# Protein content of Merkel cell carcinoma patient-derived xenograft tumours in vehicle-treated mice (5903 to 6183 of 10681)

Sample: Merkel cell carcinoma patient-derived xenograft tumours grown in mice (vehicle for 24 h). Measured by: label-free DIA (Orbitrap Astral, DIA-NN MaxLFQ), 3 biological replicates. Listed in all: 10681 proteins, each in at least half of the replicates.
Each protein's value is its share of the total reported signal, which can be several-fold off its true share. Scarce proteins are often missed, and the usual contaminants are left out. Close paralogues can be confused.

rank	symbol	accession	share (ppm)	found_in
5903	GAN	Q9H2C0	13	3/3
5904	ZFP69B	Q9UJL9	13	3/3
5905	KIF18B	Q86Y91	13	3/3
5906	POLR3K	Q9Y2Y1	13	3/3
5907	ZNF8	P17098	13	3/3
5908	PKP2	Q99959	13	3/3
5909	NAAA	Q02083	13	3/3
5910	KBTBD6	Q86V97	13	3/3
5911	INO80B	Q9C086	13	3/3
5912	NCOA7	Q8NI08	13	3/3
5913	VARS2	Q5ST30	13	3/3
5914	MAD2L2	Q9UI95	13	3/3
5915	PGPEP1	Q9NXJ5	13	3/3
5916	ZFP3	Q96NJ6	13	3/3
5917	KLF12	Q9Y4X4	13	3/3
5918	IER3IP1	Q9Y5U9	13	3/3
5919	VEGFA	P15692	13	3/3
5920	SHE	Q5VZ18	13	3/3
5921	PKIB	Q9C010	13	3/3
5922	KDM5C	P41229	13	3/3
5923	SENP6	Q9GZR1	13	3/3
5924	DPH1	Q9BZG8	13	3/3
5925	JMJD1C	Q15652	13	3/3
5926	HOOK3	Q86VS8	13	3/3
5927	ZNF224	Q9NZL3	13	3/3
5928	EFNB2	P52799	13	3/3
5929	VMA22	Q96NT0	13	3/3
5930	TADA1	Q96BN2	13	3/3
5931	ZFP30	Q9Y2G7	13	3/3
5932	SPOCK2	Q92563	13	3/3
5933	LCP2	Q13094	13	3/3
5934	ZNF800	Q2TB10	13	3/3
5935	C1orf43	Q9BWL3	13	3/3
5936	PPM1L	Q5SGD2	13	3/3
5937	DEPDC5	O75140	13	3/3
5938	PINX1	Q96BK5	13	3/3
5939	SLC9A7	Q96T83	13	3/3
5940	C16orf87	Q6PH81	13	3/3
5941	VCPKMT	Q9H867	13	3/3
5942	CABIN1	Q9Y6J0	13	3/3
5943	SMARCA1	P28370	13	3/3
5944	RSPRY1	Q96DX4	13	3/3
5945	COL7A1	Q02388	13	3/3
5946	DOK1	Q99704	13	3/3
5947	SPATA31D1	Q6ZQQ2	13	2/3
5948	RMI1	Q9H9A7	13	3/3
5949	MAP7D3	Q8IWC1	13	3/3
5950	FBXO11	Q86XK2	13	3/3
5951	KDM4C	Q9H3R0	13	3/3
5952	INIP	Q9NRY2	13	3/3
5953	CSNK1G3	Q9Y6M4	13	3/3
5954	FAM168A	Q92567	13	3/3
5955	FANCD2	Q9BXW9	13	3/3
5956	CAMSAP3	Q9P1Y5	13	3/3
5957	SERINC3	Q13530	13	3/3
5958	DCHS1	Q96JQ0	13	3/3
5959	NGB	Q9NPG2	13	3/3
5960	PLIN1	O60240	13	2/3
5961	SLC27A5	Q9Y2P5	13	3/3
5962	PHF19	Q5T6S3	13	3/3
5963	TOR3A	Q9H497	13	3/3
5964	PRKD1	Q15139	13	3/3
5965	BLOC1S3	Q6QNY0	13	3/3
5966	SMIM12	Q96EX1	13	3/3
5967	LOXL1	Q08397	13	3/3
5968	ESPN	B1AK53	13	3/3
5969	ACTR8	Q9H981	13	3/3
5970	MST1R	Q04912	13	3/3
5971	KCMF1	Q9P0J7	13	3/3
5972	MPDZ	O75970	13	3/3
5973	FASTKD3	Q14CZ7	13	3/3
5974	AEBP2	Q6ZN18	13	3/3
5975	TNRC6C	Q9HCJ0	13	3/3
5976	RSBN1	Q5VWQ0	13	3/3
5977	MBOAT7	Q96N66	13	3/3
5978	STK32C	Q86UX6	13	3/3
5979	USP38	Q8NB14	13	3/3
5980	CETN3	O15182	13	3/3
5981	NUDT8	Q8WV74	13	3/3
5982	POMT2	Q9UKY4	13	3/3
5983	PTPN14	Q15678	13	3/3
5984	MTPAP	Q9NVV4	13	3/3
5985	ZNF771	Q7L3S4	13	3/3
5986	ZNF430	Q9H8G1	13	3/3
5987	PRPF40B	Q6NWY9	13	3/3
5988	PRUNE1	Q86TP1	13	3/3
5989	KTI12	Q96EK9	13	3/3
5990	ZNHIT2	Q9UHR6	13	3/3
5991	RNF185	Q96GF1	13	3/3
5992	WEE1	P30291	13	3/3
5993	CAMKK1	Q8N5S9	13	3/3
5994	MBIP	Q9NS73	13	3/3
5995	NDRG2	Q9UN36	13	3/3
5996	MBOAT2	Q6ZWT7	13	3/3
5997	AP4B1	Q9Y6B7	13	3/3
5998	SLC25A32	Q9H2D1	13	3/3
5999	KLHL29	Q96CT2	13	3/3
6000	GIGYF1	O75420	13	3/3
6001	PRKRIP1	Q9H875	13	3/3
6002	CCNH	P51946	13	3/3
6003	NSUN5	Q96P11	13	3/3
6004	ZCCHC7	Q8N3Z6	13	3/3
6005	LLPH	Q9BRT6	13	3/3
6006	STRADA	Q7RTN6	13	3/3
6007	MRTFA	Q969V6	13	3/3
6008	IGFBP7	Q16270	13	3/3
6009	RAB4B	P61018	13	3/3
6010	STX2	P32856	13	3/3
6011	ALX1	Q15699	13	3/3
6012	TOP1MT	Q969P6	13	3/3
6013	KIF27	Q86VH2	13	3/3
6014	SEMA4D	Q92854	13	3/3
6015	PPP1R13L	Q8WUF5	13	3/3
6016	PTPMT1	Q8WUK0	13	3/3
6017	RMC1	Q96DM3	13	3/3
6018	UBAP1	Q9NZ09	13	3/3
6019	CLTCL1	P53675	13	3/3
6020	FAM114A1	Q8IWE2	13	3/3
6021	ABCA13	Q86UQ4	13	3/3
6022	WDR81	Q562E7	13	3/3
6023	MGAT3	Q09327	13	3/3
6024	OGDHL	Q9ULD0	13	3/3
6025	EHHADH	Q08426	13	3/3
6026	SMYD3	Q9H7B4	13	3/3
6027	AK6	Q9Y3D8	13	3/3
6028	INPP5F	Q9Y2H2	13	3/3
6029	GOLGA5	Q8TBA6	13	3/3
6030	SLC12A6	Q9UHW9	13	3/3
6031	RBFA	Q8N0V3	13	3/3
6032	KIF1B	O60333	13	3/3
6033	ZNF93	P35789	13	3/3
6034	DAAM1	Q9Y4D1	13	3/3
6035	ELFN2	Q5R3F8	13	3/3
6036	NOVA1	P51513	13	3/3
6037	SLC9A1	P19634	13	3/3
6038	CAMK2G	Q13555	13	3/3
6039	WDTC1	Q8N5D0	13	3/3
6040	CIAO2B	Q9Y3D0	13	3/3
6041	CTBS	Q01459	13	3/3
6042	MAP2K5	Q13163	13	3/3
6043	PARP16	Q8N5Y8	13	3/3
6044	NCBP2AS2	Q69YL0	13	3/3
6045	RNASEL	Q05823	13	3/3
6046	C1QL4	Q86Z23	13	3/3
6047	SNAPIN	O95295	13	3/3
6048	SLFN13	Q68D06	13	3/3
6049	POMK	Q9H5K3	13	3/3
6050	TTF1	Q15361	13	3/3
6051	DCAF10	Q5QP82	13	3/3
6052	LIPE	Q05469	13	3/3
6053	RCBTB1	Q8NDN9	13	3/3
6054	NCS1	P62166	13	3/3
6055	ANKRD11	Q6UB99	13	3/3
6056	UBP1	Q9NZI7	13	3/3
6057	ZBTB45	Q96K62	13	3/3
6058	EFR3B	Q9Y2G0	13	3/3
6059	CDCA7	Q9BWT1	13	3/3
6060	ARHGAP33	O14559	13	3/3
6061	ELAPOR2	A8MWY0	13	3/3
6062	MKLN1	Q9UL63	13	3/3
6063	MUL1	Q969V5	13	3/3
6064	CNOT8	Q9UFF9	13	3/3
6065	PLXNA3	P51805	13	3/3
6066	PPARGC1B	Q86YN6	13	3/3
6067	KMT2B	Q9UMN6	13	3/3
6068	FBLIM1	Q8WUP2	13	3/3
6069	SETD7	Q8WTS6	13	3/3
6070	ZNF644	Q9H582	13	3/3
6071	TTL	Q8NG68	13	3/3
6072	CHRAC1	Q9NRG0	13	3/3
6073	MVB12A	Q96EY5	13	3/3
6074	ETV3	P41162	13	3/3
6075	TUBGCP5	Q96RT8	13	3/3
6076	PPP2R5C	Q13362	13	3/3
6077	GPC4	O75487	13	3/3
6078	AKR1B15	C9JRZ8	13	3/3
6079	SFT2D2	O95562	13	3/3
6080	ZC3H7B	Q9UGR2	13	3/3
6081	CD46	P15529	13	3/3
6082	RFX5	P48382	13	3/3
6083	CHSY1	Q86X52	13	3/3
6084	ABCA9	Q8IUA7	13	3/3
6085	INPP5D	Q92835	13	3/3
6086	EFNA3	P52797	13	3/3
6087	FBXW9	Q5XUX1	13	3/3
6088	ACBD5	Q5T8D3	13	3/3
6089	DNAJC21	Q5F1R6	13	3/3
6090	MIS12	Q9H081	13	3/3
6091	METTL9	Q9H1A3	13	3/3
6092	CCDC85B	Q15834	13	3/3
6093	CCDC59	Q9P031	13	3/3
6094	CYTH1	Q15438	13	3/3
6095	CNNM2	Q9H8M5	13	3/3
6096	CHML	P26374	13	3/3
6097	MINK1	Q8N4C8	13	3/3
6098	GPRC5C	Q9NQ84	13	3/3
6099	SPECC1L	Q69YQ0	13	3/3
6100	WDR59	Q6PJI9	13	3/3
6101	GLT8D1	Q68CQ7	13	3/3
6102	AFTPH	Q6ULP2	13	3/3
6103	FNDC1	Q4ZHG4	12	3/3
6104	TIGD1	Q96MW7	12	3/3
6105	MTUS1	Q9ULD2	12	3/3
6106	KIF2C	Q99661	12	3/3
6107	DDRGK1	Q96HY6	12	3/3
6108	AP4M1	O00189	12	3/3
6109	TRIP13	Q15645	12	3/3
6110	FNDC10	F2Z333	12	3/3
6111	CYBA	P13498	12	3/3
6112	CALCRL	Q16602	12	3/3
6113	HOXA10	P31260	12	3/3
6114	ZWILCH	Q9H900	12	3/3
6115	DERL2	Q9GZP9	12	3/3
6116	SALL2	Q9Y467	12	3/3
6117	TENM1	Q9UKZ4	12	3/3
6118	FMNL3	Q8IVF7	12	3/3
6119	ATPAF1	Q5TC12	12	3/3
6120	Q6ZSR9	Q6ZSR9	12	3/3
6121	ASXL2	Q76L83	12	3/3
6122	TAF5L	O75529	12	3/3
6123	WASH6P	Q9NQA3	12	3/3
6124	USP33	Q8TEY7	12	3/3
6125	KCTD17	Q8N5Z5	12	3/3
6126	HS6ST1	O60243	12	3/3
6127	RAD18	Q9NS91	12	3/3
6128	PLCB4	Q15147	12	3/3
6129	ESRP2	Q9H6T0	12	3/3
6130	DPM3	Q9P2X0	12	3/3
6131	PTCD2	Q8WV60	12	3/3
6132	ILRUN	Q9H6K1	12	3/3
6133	RNF31	Q96EP0	12	3/3
6134	CCDC174	Q6PII3	12	3/3
6135	CASKIN2	Q8WXE0	12	3/3
6136	MEX3D	Q86XN8	12	3/3
6137	NAA30	Q147X3	12	3/3
6138	EFHC1	Q5JVL4	12	3/3
6139	FBXO21	O94952	12	3/3
6140	PTDSS2	Q9BVG9	12	3/3
6141	DIP2A	Q14689	12	3/3
6142	TFAP4	Q01664	12	3/3
6143	SRRM3	A6NNA2	12	3/3
6144	DXO	O77932	12	3/3
6145	RPAP1	Q9BWH6	12	3/3
6146	DENND4A	Q7Z401	12	3/3
6147	SNTA1	Q13424	12	3/3
6148	SMPD1	P17405	12	3/3
6149	HIVEP1	P15822	12	3/3
6150	DAGLB	Q8NCG7	12	3/3
6151	ZNF696	Q9H7X3	12	3/3
6152	FBXO38	Q6PIJ6	12	3/3
6153	BIN2	Q9UBW5	12	3/3
6154	ITGA11	Q9UKX5	12	3/3
6155	CREB3L3	Q68CJ9	12	3/3
6156	MAPKAP1	Q9BPZ7	12	3/3
6157	SNX29	Q8TEQ0	12	3/3
6158	RCE1	Q9Y256	12	3/3
6159	ADA	P00813	12	3/3
6160	THAP12	O43422	12	3/3
6161	ZBTB21	Q9ULJ3	12	3/3
6162	ZBED1	O96006	12	3/3
6163	PASK	Q96RG2	12	3/3
6164	TTC21B	Q7Z4L5	12	3/3
6165	NRBP2	Q9NSY0	12	3/3
6166	MAP3K2	Q9Y2U5	12	3/3
6167	CENPL	Q8N0S6	12	3/3
6168	BCAP29	Q9UHQ4	12	3/3
6169	BMF	Q96LC9	12	3/3
6170	VAT1L	Q9HCJ6	12	3/3
6171	CELF3	Q5SZQ8	12	3/3
6172	NOL3	O60936	12	3/3
6173	TMEM63C	Q9P1W3	12	3/3
6174	CFAP410	O43822	12	3/3
6175	USP40	Q9NVE5	12	3/3
6176	ADSS1	Q8N142	12	3/3
6177	ST14	Q9Y5Y6	12	3/3
6178	KHNYN	O15037	12	3/3
6179	FHOD1	Q9Y613	12	3/3
6180	SARDH	Q9UL12	12	3/3
6181	CD200	P41217	12	3/3
6182	ZC3H8	Q8N5P1	12	3/3
6183	KMT5B	Q4FZB7	12	3/3